Title: Protein content of human HSB-2 T-cell acute lymphoblastic leukemia cells (rows 1–415 of 3322)

HSB-2 (CCRF-HSB-2) is a catalogue human T-cell acute lymphoblastic leukemia (T-ALL) cell line. It is known to express high levels of the Src-family kinase LCK. Cells were cultured in RPMI medium with fetal bovine serum, harvested during exponential growth, lysed in urea and digested, and the whole lysate was measured by label-free mass spectrometry.

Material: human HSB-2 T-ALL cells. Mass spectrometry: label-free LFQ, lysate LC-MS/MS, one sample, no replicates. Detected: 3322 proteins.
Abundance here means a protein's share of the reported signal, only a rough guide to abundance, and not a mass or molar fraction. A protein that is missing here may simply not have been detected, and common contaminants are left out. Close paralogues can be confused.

• ACTG1 [47000 ppm]
• H4C1 [26000 ppm]
• GAPDH/GAPDHS [24000 ppm]
• VIM/DES/PRPH/… [23000 ppm]
• TUBA1B/TUBA4B [18000 ppm]
• ENO1 [14000 ppm]
• TUBB4B [14000 ppm]
• HSP90AA1/HSP90AA5P/HSP90AA2P [13000 ppm]
• ALDOA/ALDOB [12000 ppm]
• HSPA8/HSPA2 [11000 ppm]
• TMSB4X [11000 ppm]
• H2BC5 [11000 ppm]
• H2AC14/H2AC12/H2AJ/… [11000 ppm]
• MYH9/ACIN1/MYH7/… [10000 ppm]
• PKM/PKLR [10000 ppm]
• PFN1 [9600 ppm]
• PPIA/PPIAL4F/PPIAL4C/… [9500 ppm]
• LCP1 [8900 ppm]
• EEF1A1/EEF1A1P5 [8200 ppm]
• PGK1/PGK2 [7900 ppm]
• HSP90AB1/HSP90AB3P [7700 ppm]
• CFL1 [7600 ppm]
• HNRNPA2B1 [7200 ppm]
• MSN [6800 ppm]
• HNRNPA1/HNRNPA1L2 [6700 ppm]
• FLNA [6600 ppm]
• LDHA/LDHAL6A/LDHC [6400 ppm]
• TPI1 [5100 ppm]
• H3C1/H3-4/H3-5 [4800 ppm]
• ANXA2/ANXA2P2 [4600 ppm]
• YWHAZ [4500 ppm]
• H1-2 [4200 ppm]
• TPM3 [4200 ppm]
• HNRNPK [4200 ppm]
• EEF2 [4000 ppm]
• ATP5F1B [4000 ppm]
• LDHB [3800 ppm]
• ARHGDIB [3800 ppm]
• HNRNPU [3600 ppm]
• HSPD1 [3600 ppm]
• LGALS1 [3600 ppm]
• H1-5 [3600 ppm]
• TUBB/TUBB8B [3500 ppm]
• NCL [3500 ppm]
• HMGB1/HMGB1P1 [3400 ppm]
• PRDX1 [3200 ppm]
• CALR [3100 ppm]
• WDR1 [3100 ppm]
• LMNB1 [3100 ppm]
• ATP5F1A [3100 ppm]
• ANXA6 [3000 ppm]
• NME2/NME2P1 [3000 ppm]
• CAPG [2800 ppm]
• RACK1 [2700 ppm]
• TLN1 [2700 ppm]
• TKT [2600 ppm]
• GSTP1 [2600 ppm]
• YWHAE [2500 ppm]
• CORO1A [2500 ppm]
• HNRNPC [2500 ppm]
• HNRNPA3 [2500 ppm]
• NPM1 [2400 ppm]
• TMSB10 [2400 ppm]
• HNRNPM [2300 ppm]
• CSE1L [2300 ppm]
• HNRNPH1 [2200 ppm]
• HNRNPL [2200 ppm]
• HNRNPD [2100 ppm]
• RAN [2100 ppm]
• TUBB2A [2100 ppm]
• PDIA3 [2100 ppm]
• TAGLN2/TAGLN3 [2000 ppm]
• SFPQ [2000 ppm]
• PGAM1/PGAM2/PGAM4 [2000 ppm]
• RPL4 [2000 ppm]
• DHX9 [2000 ppm]
• FSCN1 [1900 ppm]
• SLC25A5/SLC25A31 [1900 ppm]
• HSPA5 [1900 ppm]
• ACTN4/ACTN3 [1900 ppm]
• CALM3/CALM2/CALM1/… [1900 ppm]
• CLIC1 [1900 ppm]
• EIF4A1 [1900 ppm]
• SPTAN1 [1900 ppm]
• DPYSL2 [1900 ppm]
• HMGB2 [1800 ppm]
• RPSA [1800 ppm]
• HSP90B1/HSP90B2P [1800 ppm]
• FASN [1800 ppm]
• GPI [1800 ppm]
• HSPA9 [1800 ppm]
• TRIM28 [1800 ppm]
• PCNA [1800 ppm]
• PRKDC [1800 ppm]
• SPTBN1 [1700 ppm]
• TFRC [1700 ppm]
• HSPA1B/HSPA1A [1700 ppm]
• PTBP1 [1700 ppm]
• TUBB8 [1700 ppm]
• TPM4 [1700 ppm]
• VCP [1700 ppm]
• MIF [1700 ppm]
• VDAC1 [1700 ppm]
• MYL6 [1700 ppm]
• RPS8 [1600 ppm]
• PA2G4 [1600 ppm]
• MDH2 [1600 ppm]
• CCT2 [1600 ppm]
• CCT3 [1600 ppm]
• SOD1 [1600 ppm]
• CLTC [1600 ppm]
• PABPC1/PABPC3/PABPC1L [1600 ppm]
• DDX17 [1600 ppm]
• XRCC5 [1600 ppm]
• XRCC6 [1600 ppm]
• MYO1G [1600 ppm]
• NAP1L1 [1600 ppm]
• IDH2 [1600 ppm]
• HNRNPF [1500 ppm]
• RPS3A [1500 ppm]
• STMN1 [1500 ppm]
• GDI2 [1500 ppm]
• RPL6 [1500 ppm]
• CCT8 [1500 ppm]
• STIP1 [1400 ppm]
• CAPZA1 [1400 ppm]
• AHNAK [1400 ppm]
• P4HB [1400 ppm]
• NHERF1 [1300 ppm]
• RPLP2/RPLP1 [1300 ppm]
• ILF3 [1300 ppm]
• YBX1 [1300 ppm]
• CAP1/CAP2 [1300 ppm]
• DDX39B [1300 ppm]
• PCBP1/PCBP4 [1300 ppm]
• RPS3 [1300 ppm]
• CCT5 [1300 ppm]
• PGD [1300 ppm]
• RPL7A [1300 ppm]
• HINT1 [1200 ppm]
• PARP1 [1200 ppm]
• HSPE1 [1200 ppm]
• GANAB [1200 ppm]
• MYL12A/MYL12B/MYL9 [1200 ppm]
• TALDO1 [1200 ppm]
• TMPO [1200 ppm]
• UGP2 [1200 ppm]
• DDX5 [1200 ppm]
• TCP1 [1200 ppm]
• H2BC21/H2BC11/H2BC3/… [1200 ppm]
• RPL3/RPL3L [1200 ppm]
• PAICS [1200 ppm]
• RBBP4 [1200 ppm]
• PCBP2 [1200 ppm]
• RPS12 [1200 ppm]
• RPL7 [1100 ppm]
• NONO [1100 ppm]
• FABP5/FABP5P3 [1100 ppm]
• KHSRP [1100 ppm]
• ARHGDIA [1100 ppm]
• MATR3 [1100 ppm]
• CAPZB [1100 ppm]
• RCC2 [1100 ppm]
• MCM2 [1100 ppm]
• RPL5 [1100 ppm]
• RPLP0/RPLP0P6 [1100 ppm]
• MDH1 [1100 ppm]
• DYNC1H1 [1100 ppm]
• RPL13 [1100 ppm]
• HMGCS1/HMGCS2 [1000 ppm]
• MCM6 [1000 ppm]
• RPL12 [1000 ppm]
• PARK7 [1000 ppm]
• UBA1 [1000 ppm]
• MCM7 [1000 ppm]
• PPA1 [1000 ppm]
• EEF1D [1000 ppm]
• MCM4/MCM8 [1000 ppm]
• ALDOC [1000 ppm]
• ST13/ST13P4/ST13P5 [1000 ppm]
• MYH10 [1000 ppm]
• EEF1G [990 ppm]
• PPIB [990 ppm]
• EIF5A/EIF5AL1/EIF5A2 [980 ppm]
• CCT7 [980 ppm]
• PAK2 [980 ppm]
• FUS [970 ppm]
• YWHAB [970 ppm]
• SRSF3 [960 ppm]
• YWHAQ [960 ppm]
• RAC1 [950 ppm]
• CRIP1 [940 ppm]
• PSME1 [930 ppm]
• RPS2 [920 ppm]
• CANX [920 ppm]
• RPL27 [920 ppm]
• MCM3 [910 ppm]
• VDAC2 [910 ppm]
• PTMA [910 ppm]
• RPS27A/UBB/UBC [910 ppm]
• HSPA4 [910 ppm]
• SYNCRIP [910 ppm]
• LRPPRC [900 ppm]
• SLC3A2 [900 ppm]
• ACLY [890 ppm]
• MTHFD1 [890 ppm]
• RPS18 [890 ppm]
• RPL10A [880 ppm]
• TXN [870 ppm]
• RPS4X [870 ppm]
• RBMX/RBMXL2/RCOR2 [870 ppm]
• ANP32A/ANP32D/ANP32CP [870 ppm]
• CCT6A [840 ppm]
• RPS9 [840 ppm]
• MACROH2A1 [830 ppm]
• PEBP1 [830 ppm]
• PHGDH [820 ppm]
• HLA-A [820 ppm]
• ACTR3/ACTR3B/ACTR3C [820 ppm]
• SEPTIN9 [810 ppm]
• CCT4 [800 ppm]
• NASP [800 ppm]
• MCM5 [790 ppm]
• PRPF19 [790 ppm]
• SF3B1 [790 ppm]
• KPNB1 [790 ppm]
• ELAVL1/ELAVL2/ELAVL4 [780 ppm]
• RANBP1 [780 ppm]
• HNRNPA0 [770 ppm]
• RPL30 [760 ppm]
• TPT1/TPT1P8 [760 ppm]
• ARPC1B [760 ppm]
• RHOA/RHOB [760 ppm]
• EPRS1 [760 ppm]
• GNAI2 [750 ppm]
• PTGES3 [750 ppm]
• RPS13 [750 ppm]
• SNRNP200 [740 ppm]
• RPL8 [740 ppm]
• ATIC [740 ppm]
• SF3B3 [730 ppm]
• SH3BGRL3 [730 ppm]
• PFKP [730 ppm]
• HNRNPUL2 [730 ppm]
• RPL23A [730 ppm]
• RBBP7 [720 ppm]
• RPL18 [720 ppm]
• NUMA1 [720 ppm]
• ARF1/ARF3 [710 ppm]
• SF3B2 [710 ppm]
• SHMT2 [710 ppm]
• RPS16 [700 ppm]
• PDIA4 [700 ppm]
• SND1 [700 ppm]
• SET [700 ppm]
• CACYBP [700 ppm]
• COTL1 [690 ppm]
• FKBP4 [690 ppm]
• PSMA6 [680 ppm]
• PRDX6 [680 ppm]
• RPS19 [680 ppm]
• RPS6 [680 ppm]
• ALYREF [680 ppm]
• PRPF8 [680 ppm]
• RPL10/RPL10L [680 ppm]
• DHX15 [680 ppm]
• G3BP1 [670 ppm]
• PTPRC [670 ppm]
• RPL17 [660 ppm]
• SUB1 [660 ppm]
• PPP2R1A [650 ppm]
• PSMA1 [650 ppm]
• ANXA5 [650 ppm]
• DIAPH1 [650 ppm]
• SRSF1 [650 ppm]
• ACO2 [650 ppm]
• VAT1 [640 ppm]
• GLUD1/GLUD2 [640 ppm]
• IQGAP1 [640 ppm]
• SNRPD3 [640 ppm]
• SEPTIN7/SEPTIN14 [630 ppm]
• EIF2S3/EIF2S3B [630 ppm]
• CAND1/CAND2 [630 ppm]
• IMPDH2 [630 ppm]
• IPO5 [620 ppm]
• SUPT16H [620 ppm]
• HNRNPR [610 ppm]
• RPL9 [610 ppm]
• CHD4 [610 ppm]
• GOT2 [610 ppm]
• ACTR2 [600 ppm]
• RPS11 [600 ppm]
• LCK [600 ppm]
• HDAC1 [600 ppm]
• ACOT7/ACOT7L [600 ppm]
• SSRP1 [600 ppm]
• FUBP1 [600 ppm]
• TUFM [590 ppm]
• HNRNPDL [590 ppm]
• PSMA7/PSMA8 [590 ppm]
• G6PD [590 ppm]
• H2AC6/H2AC25/H2AC4 [590 ppm]
• FBL [590 ppm]
• CBX3 [580 ppm]
• PSMA5 [580 ppm]
• DUT [580 ppm]
• ERH [580 ppm]
• PPP1CA [570 ppm]
• SRSF7 [570 ppm]
• GNB1/GNB3 [570 ppm]
• RPS14 [570 ppm]
• DARS1 [560 ppm]
• EIF3A [560 ppm]
• GART [550 ppm]
• TOP2A [550 ppm]
• ARPC2 [550 ppm]
• ACTN1/ACTN2 [550 ppm]
• EIF4A3 [550 ppm]
• AHCY [550 ppm]
• MAPRE1 [550 ppm]
• YWHAG [540 ppm]
• DDB1 [540 ppm]
• HSPH1 [540 ppm]
• PRKCSH [540 ppm]
• TBCA [530 ppm]
• CNN2 [530 ppm]
• RPL32 [530 ppm]
• RPS20 [530 ppm]
• RPL21 [530 ppm]
• PSMD2 [530 ppm]
• STAT1 [530 ppm]
• PHB1 [520 ppm]
• ILF2 [520 ppm]
• NUDC [520 ppm]
• COPA [520 ppm]
• RAC2 [520 ppm]
• SNRPD2 [520 ppm]
• LUC7L2 [520 ppm]
• GMPS [520 ppm]
• PLEC [510 ppm]
• ADA [510 ppm]
• IQGAP2 [500 ppm]
• ATP1A1/ATP1A2/ATP1A4/… [500 ppm]
• PRMT1/PRMT8 [500 ppm]
• RPN1 [500 ppm]
• RUVBL1 [500 ppm]
• SNRPF [500 ppm]
• GSTO1 [490 ppm]
• HYOU1/TEX15 [490 ppm]
• RUVBL2 [490 ppm]
• MAT2A/MAT1A [490 ppm]
• PNP [490 ppm]
• VDAC3 [490 ppm]
• ITGAL [480 ppm]
• ANP32B [480 ppm]
• HCLS1 [480 ppm]
• UBE2N/UBE2NL [480 ppm]
• SEPTIN6 [480 ppm]
• IMMT [480 ppm]
• HADHA [480 ppm]
• RPL15 [470 ppm]
• RPS21 [470 ppm]
• YWHAH [470 ppm]
• SEPTIN2 [470 ppm]
• HDGF [470 ppm]
• FEN1 [470 ppm]
• IARS1 [460 ppm]
• DDX3X/DDX4 [460 ppm]
• UPF1 [460 ppm]
• RPL23 [460 ppm]
• YARS1 [460 ppm]
• EFTUD2 [460 ppm]
• PPP2CA [460 ppm]
• ATP5PO [460 ppm]
• TOP1 [460 ppm]
• RBM39 [450 ppm]
• RBM14 [450 ppm]
• PRDX3 [450 ppm]
• H2AZ2/H2AZ1 [450 ppm]
• PSMA3 [450 ppm]
• RALY [450 ppm]
• MTPN [450 ppm]
• RPS25 [450 ppm]
• XPO1 [440 ppm]
• MTA2 [440 ppm]
• EIF3B [440 ppm]
• FKBP1A [440 ppm]
• PSMD1 [440 ppm]
• PSME2 [440 ppm]
• SNRPB [430 ppm]
• CDK1/CDK3/CDK15/… [430 ppm]
• DDX21 [430 ppm]
• RPL11 [430 ppm]
• FERMT3 [430 ppm]
• TUBA1A/TUBA3E [430 ppm]
• EIF4G1/C7orf57 [430 ppm]
• SSB [430 ppm]
• ADH5 [430 ppm]
• DDX6 [420 ppm]
• RPS15A [420 ppm]
• RPL26 [420 ppm]
• APEX1 [420 ppm]
• BUB3 [420 ppm]
• HNRNPAB [420 ppm]
• AK2 [410 ppm]
• RAB11B/RAB11A/RAB25 [410 ppm]
• ARPC5 [410 ppm]
• RPL18A [410 ppm]
• PDIA6 [410 ppm]
• EIF2S1 [410 ppm]
• SF3A1 [410 ppm]
• EIF3C [410 ppm]
• RBM3 [400 ppm]
• NUTF2 [400 ppm]
• CS [400 ppm]

Vimentin is unusually prominent, ranking just behind actin, histone H4 and GAPDH. Filamin-A, annexin A2 and galectin-1 also rank among the most abundant proteins. Other leading proteins are the familiar cytoskeletal, glycolytic and chaperone proteins, together with the haematopoietic proteins L-plastin and Rho GDP-dissociation inhibitor 2.